== Mus musculus Trim35 E3 ubiquitin-protein ligase TRIM35 [Q8C006] ==

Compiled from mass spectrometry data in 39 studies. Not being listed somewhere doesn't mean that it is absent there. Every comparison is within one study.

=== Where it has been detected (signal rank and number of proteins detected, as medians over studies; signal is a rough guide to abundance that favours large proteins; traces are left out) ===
- urine; rank 940 of 2000 (1 study)
- cardiac outflow tract; rank 2000 of 6200 (1 study)
- bone marrow; rank 2100 of 6200 (1 study)
- MIN6 cells; rank 2500 of 8300 (1 study)
- activated CD4+ T cells; rank 2400 of 4800 (1 study)
- primary neurons; rank 3500 of 9200 (1 study)
- naive CD4+ T cells; rank 2600 of 3800 (1 study)
- E0771 cells; rank 3400 of 6000 (1 study)
- NIH-3T3 cells; rank 3600 of 6800 (1 study)
- immortalized bone marrow-derived macrophages; rank 2900 of 4400 (1 study)
- cortical neurons; rank 3800 of 6700 (2 studies, 3200 to 4400)
- CD8+ T cells; rank 3900 of 7200 (2 studies, 3600 to 4300)
- IMG microglial cells; rank 4600 of 8100 (1 study)
- mIMCD3 cells; rank 3800 of 5400 (1 study)
- hippocampal neurons; rank 4600 of 8000 (1 study)
- embryonic fibroblasts; rank 4400 of 7100 (6 studies, 1400 to 5100)
- B cells; rank 4600 of 7500 (1 study)
- striatum; rank 5500 of 8800 (1 study)
- anterior presomitic mesoderm; rank 5200 of 7500 (1 study)
- glomeruli; rank 6700 of 9700 (1 study)
- brain; rank 6900 of 9900 (1 study)

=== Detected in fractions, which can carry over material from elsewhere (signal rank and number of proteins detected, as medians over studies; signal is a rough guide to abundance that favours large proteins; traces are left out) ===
- embryonic stem cells, chromatin; rank 1800 of 7900 (1 study)

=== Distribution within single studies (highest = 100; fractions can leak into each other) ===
- fractions of neural stem cells: nucleus 100, whole 26, cytosol 15

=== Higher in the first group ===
- LPS and IL-4 (24 h) vs naive — CD19+ B cells sorted from lymph nodes of adult C57BL/6 mice — 2.1-fold (n=3)
- TLR9 ligand added vs none, in wild-type B cells stimulated with anti-IgM and anti-CD40 — splenic CD23+ B cells from mice, purified and stimulated in vitro — 1.3-fold (n=4)
- CD3/CD28 stimulation for 48 h vs not stimulated, Foxk1 knockout — CD8+ T cells from wild-type mice — 1.8-fold (n=4)
- low arginine vs normal arginine medium, both with DMSO — mouse MBEC4 brain microvascular endothelial cells — 1.9-fold (n=3)

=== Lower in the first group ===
- LPS + IL-4 stimulation vs naive — primary B cells from mouse lymph nodes, activated in culture — 4.1-fold (n=3)
- 4 weeks vs 1 week of age — brain of C57BL/6J mice — 1.6-fold (n=9)
- cycloheximide vs none, during 4.5 h anti-CD3 restimulation, wild type — in vitro activated cytotoxic T lymphocytes from mouse, maintained in IL-2 — 4.4-fold (n=4)
- cycloheximide vs none, during 4.5 h anti-CD3 restimulation, Usp30 knockout — in vitro activated cytotoxic T lymphocytes from mouse, maintained in IL-2 — 3.4-fold (n=4)
- 200 nM halofuginone (5 h) vs untreated, in eIF2α S/S cells — mouse embryonic fibroblasts with wild-type eIF2α (S/S) — 1.8-fold (n=2)
- 200 nM halofuginone (5 h) vs untreated, in eIF2α A/A cells — mouse embryonic fibroblasts with non-phosphorylatable eIF2α (S51A, A/A) — 1.9-fold (n=2)
- 2i + LIF medium vs serum + LIF medium — 46C mouse embryonic stem cells — 1.6-fold (n=2)
- transfected Kdo2-lipid A (1 ng/mL, 24 h) vs untreated — immortalized bone-marrow-derived macrophages from mice — quantified only in Untreated (n=3)
- 14-week-old vs 4-week-old females — sciatic nerve of C57BL/6J mice — quantified only in female 4 wk (n=3)

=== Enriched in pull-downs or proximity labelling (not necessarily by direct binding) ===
- ATG7(2) pull-down vs empty vector pull-down — anti-FLAG pull-downs from Atg7 knockout mouse embryonic fibroblasts — 2.8-fold (n=3)
- GFP-N-WASP pull-down vs GFP alone, both unstimulated for 15 min — GFP-Trap pull-downs from N-WASP CRISPR knockout mouse KPC pancreatic cancer cells stably expressing GFP or GFP-N-WASP — quantified only in N-WASP 15 min (n=3)

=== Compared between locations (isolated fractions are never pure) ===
- nucleus vs whole cell input — mouse neural stem cells — 3.9-fold higher (n=4)
- nucleus vs cytosol — mouse neural stem cells — 6.4-fold higher (n=4)